# PF3D7_0720000 (Exosome complex component CSL4, putative), Plasmodium falciparum

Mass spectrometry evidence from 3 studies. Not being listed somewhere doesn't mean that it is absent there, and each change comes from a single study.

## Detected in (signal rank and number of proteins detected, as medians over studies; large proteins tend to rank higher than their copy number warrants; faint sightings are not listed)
- asexual blood stage (Plasmodium falciparum with Homo sapiens)  rank 2800 of 5900 (1 study)
- cultured cells  rank 2500 of 3900 (2 studies, 2300 to 2700)
- gametocytes  rank 3000 of 4700 (1 study)